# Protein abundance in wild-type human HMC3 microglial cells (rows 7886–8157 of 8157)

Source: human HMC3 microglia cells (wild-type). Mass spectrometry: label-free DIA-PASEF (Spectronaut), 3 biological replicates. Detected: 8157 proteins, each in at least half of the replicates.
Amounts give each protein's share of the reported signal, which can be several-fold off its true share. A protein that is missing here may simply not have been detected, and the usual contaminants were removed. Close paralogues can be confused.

| Rank | Gene | Description | Share (ppm) | Detected in |
| --- | --- | --- | --- | --- |
| 7886 | ALPK2 | Alpha-protein kinase 2 | 3 | 3/3 |
| 7887 | NOTCH1 | Neurogenic locus notch homolog protein 1 | 3 | 3/3 |
| 7888 | XPR1 | Solute carrier family 53 member 1 | 3 | 3/3 |
| 7889 | GABPB1 | GA-binding protein subunit beta-1 | 3 | 3/3 |
| 7890 | ZNF496 | Zinc finger protein 496 | 3 | 3/3 |
| 7891 | CSNK1G2 | Casein kinase I isoform gamma-2 | 3 | 3/3 |
| 7892 | TET2 | Methylcytosine dioxygenase TET2 | 3 | 3/3 |
| 7893 | FAM216A | Protein FAM216A | 3 | 3/3 |
| 7894 | NUDT22 | Uridine diphosphate glucose pyrophosphatase NUDT22 | 3 | 2/3 |
| 7895 | RFNG | Beta-1,3-N-acetylglucosaminyltransferase radical fringe | 3 | 3/3 |
| 7896 | OGG1 | N-glycosylase/DNA lyase | 3 | 3/3 |
| 7897 | TRPM7 | Transient receptor potential cation channel subfamily M member 7 | 3 | 3/3 |
| 7898 | MACIR | Macrophage immunometabolism regulator | 2.9 | 3/3 |
| 7899 | ZNHIT1 | Zinc finger HIT domain-containing protein 1 | 2.9 | 3/3 |
| 7900 | SNTB1 | Beta-1-syntrophin | 2.9 | 3/3 |
| 7901 | CCND1 | G1/S-specific cyclin-D1 | 2.9 | 3/3 |
| 7902 | RAB40C | Ras-related protein Rab-40C | 2.9 | 3/3 |
| 7903 | LZTS3 | Leucine zipper putative tumor suppressor 3 | 2.9 | 3/3 |
| 7904 | CYP2U1 | Cytochrome P450 2U1 | 2.9 | 3/3 |
| 7905 | CEP83 | Centrosomal protein of 83 kDa | 2.9 | 3/3 |
| 7906 | ZNF511 | Zinc finger protein 511 | 2.9 | 3/3 |
| 7907 | C1GALT1 | Glycoprotein-N-acetylgalactosamine 3-beta-galactosyltransferase 1 | 2.9 | 3/3 |
| 7908 | AMACR | Alpha-methylacyl-CoA racemase | 2.9 | 3/3 |
| 7909 | SLX4IP | Protein SLX4IP | 2.9 | 3/3 |
| 7910 | DDX60L | Probable ATP-dependent RNA helicase DDX60-like | 2.9 | 3/3 |
| 7911 | DNAJC18 | DnaJ homolog subfamily C member 18 | 2.9 | 3/3 |
| 7912 | PLK4 | Serine/threonine-protein kinase PLK4 | 2.9 | 3/3 |
| 7913 | KCTD15 | BTB/POZ domain-containing protein KCTD15 | 2.9 | 3/3 |
| 7914 | F2R | Proteinase-activated receptor 1 | 2.9 | 3/3 |
| 7915 | ODF2L | Protein BCAP | 2.8 | 3/3 |
| 7916 | FANCM | Fanconi anemia group M protein | 2.8 | 3/3 |
| 7917 | TFPI | Tissue factor pathway inhibitor | 2.8 | 3/3 |
| 7918 | A0A1W2PQ13 | Major facilitator superfamily domain containing 14A | 2.8 | 3/3 |
| 7919 | S100A9 | Protein S100-A9 | 2.8 | 3/3 |
| 7920 | USP12 | Ubiquitin carboxyl-terminal hydrolase 12 | 2.8 | 3/3 |
| 7921 | BBS2 | Bardet-Biedl syndrome 2 protein homolog | 2.8 | 3/3 |
| 7922 | SORCS2 | VPS10 domain-containing receptor SorCS2 | 2.8 | 3/3 |
| 7923 | MAMLD1 | Mastermind-like domain-containing protein 1 | 2.8 | 2/3 |
| 7924 | BAHD1 | Bromo adjacent homology domain-containing 1 protein | 2.8 | 3/3 |
| 7925 | CD248 | Endosialin | 2.8 | 2/3 |
| 7926 | SKIL | Ski-like protein | 2.8 | 3/3 |
| 7927 | MINDY2 | Ubiquitin carboxyl-terminal hydrolase MINDY-2 | 2.8 | 3/3 |
| 7928 | MAP9 | Microtubule-associated protein 9 | 2.8 | 3/3 |
| 7929 | SCML1 | Sex comb on midleg-like protein 1 | 2.8 | 3/3 |
| 7930 | ANGPTL2 | Angiopoietin-related protein 2 | 2.8 | 3/3 |
| 7931 | HOMEZ | Homeobox and leucine zipper protein Homez | 2.8 | 3/3 |
| 7932 | OSBPL1A | Oxysterol-binding protein-related protein 1 | 2.8 | 3/3 |
| 7933 | MORC4 | MORC family CW-type zinc finger protein 4 | 2.8 | 3/3 |
| 7934 | E2F7 | Transcription factor E2F7 | 2.8 | 3/3 |
| 7935 | MTCL3 | Microtubule cross-linking factor 3 | 2.8 | 3/3 |
| 7936 | CPAP | Centrosomal P4.1-associated protein | 2.8 | 3/3 |
| 7937 | NRXN3 | Neurexin-3-beta | 2.8 | 3/3 |
| 7938 | FBXL4 | F-box/LRR-repeat protein 4 | 2.7 | 3/3 |
| 7939 | ZFPM1 | Zinc finger protein ZFPM1 | 2.7 | 3/3 |
| 7940 | DNAJC28 | DnaJ homolog subfamily C member 28 | 2.7 | 3/3 |
| 7941 | SREBF1 | Sterol regulatory element-binding protein 1 | 2.7 | 3/3 |
| 7942 | IQSEC2 | IQ motif and SEC7 domain-containing protein 2 | 2.7 | 3/3 |
| 7943 | ZMYM6 | Zinc finger MYM-type protein 6 | 2.7 | 3/3 |
| 7944 | BDP1 | Transcription factor TFIIIB component B'' homolog | 2.7 | 3/3 |
| 7945 | BORA | Protein aurora borealis | 2.7 | 3/3 |
| 7946 | TENT4A | Terminal nucleotidyltransferase 4A | 2.7 | 3/3 |
| 7947 | SOS2 | Son of sevenless homolog 2 | 2.7 | 3/3 |
| 7948 | DIP2C | Disco-interacting protein 2 homolog C | 2.7 | 3/3 |
| 7949 | NHSL1 | NHS-like protein 1 | 2.7 | 3/3 |
| 7950 | CDK18 | Cyclin-dependent kinase 18 | 2.7 | 3/3 |
| 7951 | KAT6B | Histone acetyltransferase KAT6B | 2.7 | 3/3 |
| 7952 | RBPMS2 | RNA-binding protein with multiple splicing 2 | 2.6 | 3/3 |
| 7953 | ITGA4 | Integrin alpha-4 | 2.6 | 3/3 |
| 7954 | EPB41L4B | Band 4.1-like protein 4B | 2.6 | 3/3 |
| 7955 | KCTD18 | BTB/POZ domain-containing protein KCTD18 | 2.6 | 3/3 |
| 7956 | ARFGEF3 | Brefeldin A-inhibited guanine nucleotide-exchange protein 3 | 2.6 | 3/3 |
| 7957 | UNQ2523 | DDRGK domain-containing protein 1 | 2.6 | 3/3 |
| 7958 | ZBED3 | Zinc finger BED domain-containing protein 3 | 2.6 | 3/3 |
| 7959 | MCC | Colorectal mutant cancer protein | 2.6 | 3/3 |
| 7960 | TOB2 | Protein Tob2 | 2.6 | 3/3 |
| 7961 | RAB30 | Ras-related protein Rab-30 | 2.6 | 3/3 |
| 7962 | FIGN | Fidgetin | 2.6 | 3/3 |
| 7963 | SLC29A1 | Equilibrative nucleoside transporter 1 | 2.6 | 3/3 |
| 7964 | FGF1 | Fibroblast growth factor 1 | 2.5 | 3/3 |
| 7965 | SPTBN2 | Spectrin beta chain | 2.5 | 3/3 |
| 7966 | TCF7L1 | Transcription factor 7-like 1 | 2.5 | 3/3 |
| 7967 | CDC42BPG | Serine/threonine-protein kinase MRCK gamma | 2.5 | 3/3 |
| 7968 | TSHZ3 | Teashirt homolog 3 | 2.5 | 3/3 |
| 7969 | ZNF770 | Zinc finger protein 770 | 2.5 | 3/3 |
| 7970 | UNC13D | Protein unc-13 homolog D | 2.5 | 3/3 |
| 7971 | MIOX | Inositol oxygenase | 2.5 | 3/3 |
| 7972 | PTPN21 | Tyrosine-protein phosphatase non-receptor type 21 | 2.5 | 3/3 |
| 7973 | JMJD4 | 2-oxoglutarate and iron-dependent oxygenase JMJD4 | 2.5 | 3/3 |
| 7974 | NDST1 | Bifunctional heparan sulfate N-deacetylase/N-sulfotransferase 1 | 2.5 | 3/3 |
| 7975 | PCNX3 | Pecanex-like protein 3 | 2.5 | 3/3 |
| 7976 | ANAPC10 | Anaphase-promoting complex subunit 10 | 2.5 | 3/3 |
| 7977 | NAP1L5 | Nucleosome assembly protein 1-like 5 | 2.5 | 3/3 |
| 7978 | PHYH | Phytanoyl-CoA dioxygenase, peroxisomal | 2.5 | 3/3 |
| 7979 | CRACR2A | EF-hand calcium-binding domain-containing protein 4B | 2.5 | 3/3 |
| 7980 | ZMIZ2 | Zinc finger MIZ domain-containing protein 2 | 2.4 | 3/3 |
| 7981 | ITPKB | Inositol-trisphosphate 3-kinase B | 2.4 | 3/3 |
| 7982 | NTNG1 | Netrin-G1 | 2.4 | 3/3 |
| 7983 | GBP3 | Guanylate-binding protein 3 | 2.4 | 3/3 |
| 7984 | MAGI1 | Membrane-associated guanylate kinase, WW and PDZ domain-containing protein 1 | 2.4 | 3/3 |
| 7985 | KBTBD11 | Kelch repeat and BTB domain-containing protein 11 | 2.4 | 3/3 |
| 7986 | ELOF1 | Transcription elongation factor 1 homolog | 2.4 | 3/3 |
| 7987 | EFEMP1 | EGF-containing fibulin-like extracellular matrix protein 1 | 2.4 | 3/3 |
| 7988 | MISP | Mitotic interactor and substrate of PLK1 | 2.4 | 3/3 |
| 7989 | ZFX | Zinc finger X-chromosomal protein | 2.4 | 3/3 |
| 7990 | GREM1 | Gremlin-1 | 2.4 | 3/3 |
| 7991 | CHST12 | Carbohydrate sulfotransferase 12 | 2.4 | 3/3 |
| 7992 | SOCS2 | Suppressor of cytokine signaling 2 | 2.4 | 3/3 |
| 7993 | SEMA4D | Semaphorin-4D | 2.3 | 3/3 |
| 7994 | ARL4D | ADP-ribosylation factor-like protein 4D | 2.3 | 3/3 |
| 7995 | NPR3 | Atrial natriuretic peptide receptor 3 | 2.3 | 3/3 |
| 7996 | R3HDM2 | R3H domain-containing protein 2 | 2.3 | 3/3 |
| 7997 | RGS3 | Regulator of G-protein signaling 3 | 2.3 | 3/3 |
| 7998 | SETD5 | Histone-lysine N-methyltransferase SETD5 | 2.3 | 3/3 |
| 7999 | SMCR8 | Guanine nucleotide exchange protein SMCR8 | 2.3 | 3/3 |
| 8000 | ZNF608 | Zinc finger protein 608 | 2.3 | 3/3 |
| 8001 | B3GNT2 | N-acetyllactosaminide beta-1,3-N-acetylglucosaminyltransferase 2 | 2.3 | 3/3 |
| 8002 | FBXO34 | F-box only protein 34 | 2.3 | 3/3 |
| 8003 | ARMCX1 | Armadillo repeat-containing X-linked protein 1 | 2.2 | 3/3 |
| 8004 | ZBTB46 | Zinc finger and BTB domain-containing protein 46 | 2.2 | 3/3 |
| 8005 | FBXL17 | F-box/LRR-repeat protein 17 | 2.2 | 3/3 |
| 8006 | HBP1 | HMG box-containing protein 1 | 2.2 | 3/3 |
| 8007 | CARD8 | Caspase recruitment domain-containing protein 8 | 2.2 | 3/3 |
| 8008 | UGT8 | 2-hydroxyacylsphingosine 1-beta-galactosyltransferase | 2.2 | 3/3 |
| 8009 | TCEA2 | Transcription elongation factor A protein 2 | 2.2 | 3/3 |
| 8010 | ZMIZ1 | Zinc finger MIZ domain-containing protein 1 | 2.2 | 3/3 |
| 8011 | ENC1 | Ectoderm-neural cortex protein 1 | 2.2 | 3/3 |
| 8012 | PURG | Purine-rich element-binding protein gamma | 2.2 | 3/3 |
| 8013 | PPP1R15B | Protein phosphatase 1 regulatory subunit 15B | 2.2 | 2/3 |
| 8014 | LXN | Latexin | 2.2 | 3/3 |
| 8015 | FBN2 | Fibrillin-2 | 2.2 | 3/3 |
| 8016 | PDE10A | cAMP and cAMP-inhibited cGMP 3',5'-cyclic phosphodiesterase 10A | 2.2 | 3/3 |
| 8017 | ZC3H10 | Zinc finger CCCH domain-containing protein 10 | 2.2 | 3/3 |
| 8018 | DCAF12 | DDB1- and CUL4-associated factor 12 | 2.1 | 3/3 |
| 8019 | FGD1 | FYVE, RhoGEF and PH domain-containing protein 1 | 2.1 | 3/3 |
| 8020 | MPLKIP | M-phase-specific PLK1-interacting protein | 2.1 | 3/3 |
| 8021 | EFNA5 | Ephrin-A5 | 2.1 | 3/3 |
| 8022 | B2RBH1 | cDNA, FLJ95507, highly similar to Homo sapiens pleckstrin homology domain containing, family A (phosphoinositide binding specific) member 1 (PLEKHA1), mRNA | 2.1 | 3/3 |
| 8023 | DES | Desmin | 2.1 | 3/3 |
| 8024 | CD82 | CD82 antigen | 2.1 | 3/3 |
| 8025 | KIAA0232 | Uncharacterized protein KIAA0232 | 2.1 | 3/3 |
| 8026 | ZNF445 | Zinc finger protein 445 | 2.1 | 3/3 |
| 8027 | LCP1 | Plastin-2 | 2.1 | 3/3 |
| 8028 | FMC1 | Protein FMC1 homolog | 2.1 | 3/3 |
| 8029 | BMAL1 | Basic helix-loop-helix ARNT-like protein 1 | 2.1 | 3/3 |
| 8030 | CLEC3B | Tetranectin | 2.1 | 3/3 |
| 8031 | TANGO2 | Transport and Golgi organization protein 2 homolog | 2.1 | 3/3 |
| 8032 | HOXB6 | Homeobox protein Hox-B6 | 2.1 | 2/3 |
| 8033 | HINFP | Histone H4 transcription factor | 2.1 | 3/3 |
| 8034 | TMEM39B | Transmembrane protein 39B | 2.1 | 3/3 |
| 8035 | PPP2R2D | Serine/threonine-protein phosphatase 2A 55 kDa regulatory subunit B delta isoform | 2.1 | 2/3 |
| 8036 | MLLT10 | Protein AF-10 | 2.1 | 3/3 |
| 8037 | LTBP4 | Latent-transforming growth factor beta-binding protein 4 | 2 | 3/3 |
| 8038 | MTF1 | Metal regulatory transcription factor 1 | 2 | 3/3 |
| 8039 | ADAMTSL3 | ADAMTS-like protein 3 | 2 | 3/3 |
| 8040 | FOXN3 | Forkhead box protein N3 | 2 | 3/3 |
| 8041 | CNK3/IPCEF1/CNKSR3 | CNK3/IPCEF1 fusion protein | 2 | 3/3 |
| 8042 | KLF4 | Krueppel-like factor 4 | 2 | 2/3 |
| 8043 | LMTK2 | Serine/threonine-protein kinase LMTK2 | 2 | 3/3 |
| 8044 | USP6NL | USP6 N-terminal-like protein | 2 | 3/3 |
| 8045 | BET1L | BET1-like protein | 2 | 3/3 |
| 8046 | ZFYVE27 | Protrudin | 2 | 3/3 |
| 8047 | ABCA1 | Phospholipid-transporting ATPase ABCA1 | 2 | 3/3 |
| 8048 | RNF168 | E3 ubiquitin-protein ligase RNF168 | 2 | 3/3 |
| 8049 | MIER3 | Mesoderm induction early response protein 3 | 2 | 3/3 |
| 8050 | RHBDD1 | Rhomboid-related protein 4 | 1.9 | 3/3 |
| 8051 | HACE1 | E3 ubiquitin-protein ligase HACE1 | 1.9 | 3/3 |
| 8052 | PHLDB3 | Pleckstrin homology-like domain family B member 3 | 1.9 | 3/3 |
| 8053 | EVL | Ena/VASP-like protein | 1.9 | 3/3 |
| 8054 | STK36 | Serine/threonine-protein kinase 36 | 1.9 | 2/3 |
| 8055 | ZBTB17 | Zinc finger and BTB domain-containing protein 17 | 1.9 | 3/3 |
| 8056 | NUAK2 | NUAK family SNF1-like kinase 2 | 1.9 | 3/3 |
| 8057 | DET1 | DET1 homolog | 1.9 | 3/3 |
| 8058 | NRP2 | Neuropilin-2 | 1.9 | 3/3 |
| 8059 | JAG2 | Protein jagged-2 | 1.9 | 3/3 |
| 8060 | KCNH7 | Voltage-gated inwardly rectifying potassium channel KCNH7 | 1.9 | 3/3 |
| 8061 | STRIP2 | Striatin-interacting protein 2 | 1.9 | 3/3 |
| 8062 | B1 | Parathyroid hormone-responsive B1 protein | 1.9 | 3/3 |
| 8063 | CDK19 | Cyclin-dependent kinase 19 | 1.9 | 3/3 |
| 8064 | LYST | Lysosomal-trafficking regulator | 1.9 | 3/3 |
| 8065 | ST6GALNAC4 | Alpha-N-acetyl-neuraminyl-2,3-beta-galactosyl-1,3-N-acetyl-galactosaminide alpha-2,6-sialyltransferase | 1.9 | 2/3 |
| 8066 | SESN1 | Sestrin-1 | 1.9 | 3/3 |
| 8067 | SS18L1 | Calcium-responsive transactivator | 1.9 | 3/3 |
| 8068 | ZNF184 | Zinc finger protein 184 | 1.8 | 3/3 |
| 8069 | CC2D2A | Coiled-coil and C2 domain-containing protein 2A | 1.8 | 3/3 |
| 8070 | PRPS1L1 | Ribose-phosphate pyrophosphokinase 3 | 1.8 | 3/3 |
| 8071 | NEK3 | Serine/threonine-protein kinase Nek3 | 1.8 | 3/3 |
| 8072 | PTPN3 | Tyrosine-protein phosphatase non-receptor type 3 | 1.8 | 3/3 |
| 8073 | MYNN | Myoneurin | 1.8 | 2/3 |
| 8074 | GAS6 | Growth arrest-specific protein 6 | 1.8 | 3/3 |
| 8075 | FAM89A | Protein FAM89A | 1.8 | 3/3 |
| 8076 | PLEKHA7 | Pleckstrin homology domain containing A7 | 1.8 | 3/3 |
| 8077 | FAS | Tumor necrosis factor receptor superfamily member 6 | 1.8 | 3/3 |
| 8078 | ATP13A2 | Polyamine-transporting ATPase 13A2 | 1.8 | 3/3 |
| 8079 | DCLK1 | Serine/threonine-protein kinase DCLK1 | 1.8 | 2/3 |
| 8080 | THBS3 | Thrombospondin-3 | 1.8 | 3/3 |
| 8081 | CEP164 | Centrosomal protein of 164 kDa | 1.7 | 3/3 |
| 8082 | KIF3C | Kinesin-like protein KIF3C | 1.7 | 3/3 |
| 8083 | SMOX | Spermine oxidase | 1.7 | 3/3 |
| 8084 | PRR16 | Protein Largen | 1.7 | 3/3 |
| 8085 | IL1RAP | Interleukin-1 receptor accessory protein | 1.7 | 3/3 |
| 8086 | SENP5 | Sentrin-specific protease 5 | 1.7 | 3/3 |
| 8087 | ARHGAP32 | Rho GTPase-activating protein 32 | 1.7 | 3/3 |
| 8088 | A0A0C5BIK5 | Tyrosine-protein kinase STYK1 | 1.7 | 3/3 |
| 8089 | ADAT1 | tRNA-specific adenosine deaminase 1 | 1.7 | 3/3 |
| 8090 | MDM1 | Nuclear protein MDM1 | 1.7 | 3/3 |
| 8091 | OGFRL1 | Opioid growth factor receptor-like protein 1 | 1.7 | 3/3 |
| 8092 | RFX2 | DNA-binding protein RFX2 | 1.7 | 3/3 |
| 8093 | ANKRD12 | Ankyrin repeat domain-containing protein 12 | 1.7 | 3/3 |
| 8094 | NDRG4 | Protein NDRG4 | 1.6 | 2/3 |
| 8095 | ASH1L | Histone-lysine N-methyltransferase ASH1L | 1.6 | 3/3 |
| 8096 | PACS2 | Phosphofurin acidic cluster sorting protein 2 | 1.6 | 3/3 |
| 8097 | BTBD9 | BTB/POZ domain-containing protein 9 | 1.6 | 3/3 |
| 8098 | MAFG | Transcription factor MafG | 1.6 | 3/3 |
| 8099 | PRUNE2 | Protein prune homolog 2 | 1.6 | 3/3 |
| 8100 | APLF | Aprataxin and PNK-like factor | 1.6 | 3/3 |
| 8101 | LRP12 | Low-density lipoprotein receptor-related protein 12 | 1.6 | 3/3 |
| 8102 | NTM | Neurotrimin | 1.5 | 3/3 |
| 8103 | AFF3 | AF4/FMR2 family member 3 | 1.5 | 3/3 |
| 8104 | PPP1R12B | Protein phosphatase 1 regulatory subunit 12B | 1.5 | 3/3 |
| 8105 | VEGFC | Vascular endothelial growth factor C | 1.5 | 3/3 |
| 8106 | PTER | N-acetyltaurine hydrolase | 1.5 | 3/3 |
| 8107 | BAZ2B | Bromodomain adjacent to zinc finger domain protein 2B | 1.4 | 3/3 |
| 8108 | RUSC2 | AP-4 complex accessory subunit RUSC2 | 1.4 | 3/3 |
| 8109 | PRAG1 | Inactive tyrosine-protein kinase PRAG1 | 1.4 | 3/3 |
| 8110 | CEP68 | Centrosomal protein 68 | 1.4 | 3/3 |
| 8111 | PRICKLE2 | Prickle-like protein 2 | 1.4 | 3/3 |
| 8112 | B5BUK7 | Protein kinase C | 1.4 | 3/3 |
| 8113 | RASEF | Ras and EF-hand domain-containing protein | 1.4 | 3/3 |
| 8114 | ZKSCAN4 | Zinc finger protein with KRAB and SCAN domains 4 | 1.4 | 3/3 |
| 8115 | RECK | Reversion-inducing cysteine-rich protein with Kazal motifs | 1.3 | 3/3 |
| 8116 | LIAS | Lipoyl synthase, mitochondrial | 1.3 | 3/3 |
| 8117 | SMIM13 | Small integral membrane protein 13 | 1.3 | 3/3 |
| 8118 | B4DWY3 | cDNA FLJ56165, highly similar to RNA exonuclease 1 homolog | 1.2 | 2/3 |
| 8119 | TMA7 | Translation machinery-associated protein 7 | 1.2 | 3/3 |
| 8120 | DCDC2 | Doublecortin domain-containing protein 2 | 1.2 | 3/3 |
| 8121 | EIF4EBP2 | Eukaryotic translation initiation factor 4E-binding protein 2 | 1.2 | 3/3 |
| 8122 | CAVIN2 | Caveolae-associated protein 2 | 1.2 | 2/3 |
| 8123 | ZSCAN20 | Zinc finger and SCAN domain-containing protein 20 | 1.2 | 2/3 |
| 8124 | PTPRD | Receptor-type tyrosine-protein phosphatase delta | 1.2 | 3/3 |
| 8125 | DSC2 | Desmocollin-2 | 1.2 | 3/3 |
| 8126 | TFPI2 | Tissue factor pathway inhibitor 2 | 1.1 | 3/3 |
| 8127 | ZNF367 | Zinc finger protein 367 | 1.1 | 2/3 |
| 8128 | HIPK1/HIPK2 | Homeodomain-interacting protein kinase 1 | 1.1 | 3/3 |
| 8129 | DOCK11 | Dedicator of cytokinesis protein 11 | 1.1 | 3/3 |
| 8130 | CRB2 | Protein crumbs homolog 2 | 1.1 | 2/3 |
| 8131 | GLIS3 | Zinc finger protein GLIS3 | 1.1 | 3/3 |
| 8132 | UVSSA | UV-stimulated scaffold protein A | 1 | 2/3 |
| 8133 | ZBTB44 | Zinc finger and BTB domain containing 44 | 1 | 3/3 |
| 8134 | EZH1 | Histone-lysine N-methyltransferase EZH1 | 1 | 3/3 |
| 8135 | FOXL2 | Forkhead box protein L2 | 1 | 2/3 |
| 8136 | KDM4C | Lysine-specific demethylase 4C | 0.96 | 3/3 |
| 8137 | SPATA2 | Spermatogenesis-associated protein 2 | 0.94 | 3/3 |
| 8138 | VCF1 | Protein VCF1 | 0.89 | 3/3 |
| 8139 | SARG | Specifically androgen-regulated gene protein | 0.88 | 2/3 |
| 8140 | FABP3 | Fatty acid-binding protein, heart | 0.87 | 3/3 |
| 8141 | CCDC88C | Protein Daple | 0.87 | 3/3 |
| 8142 | RNFT1 | E3 ubiquitin-protein ligase RNFT1 | 0.86 | 3/3 |
| 8143 | CEP85L | Centrosomal protein of 85 kDa-like | 0.84 | 3/3 |
| 8144 | NBEA | Neurobeachin | 0.84 | 3/3 |
| 8145 | FAM193B | Protein FAM193B | 0.83 | 3/3 |
| 8146 | TNFRSF1A | Tumor necrosis factor receptor superfamily member 1A | 0.77 | 3/3 |
| 8147 | RNF167 | E3 ubiquitin-protein ligase RNF167 | 0.75 | 3/3 |
| 8148 | TRNP1 | TMF-regulated nuclear protein 1 | 0.75 | 3/3 |
| 8149 | KIF5A | Kinesin heavy chain isoform 5A | 0.7 | 3/3 |
| 8150 | CNKSR2 | Connector enhancer of kinase suppressor of ras 2 | 0.67 | 2/3 |
| 8151 | B3KRK8 | cDNA FLJ34494 fis, clone HLUNG2005030, highly similar to VIMENTIN | 0.66 | 3/3 |
| 8152 | CXXC5 | CXXC-type zinc finger protein 5 | 0.58 | 3/3 |
| 8153 | ZDHHC20 | Palmitoyltransferase ZDHHC20 | 0.54 | 3/3 |
| 8154 | RELL2 | RELT-like protein 2 | 0.5 | 3/3 |
| 8155 | DENND1B | DENN domain-containing protein 1B | 0.48 | 3/3 |
| 8156 | RPL37 | Large ribosomal subunit protein eL37 | 0.42 | 3/3 |
| 8157 | PLXNB1 | Plexin-B1 | 0.38 | 2/3 |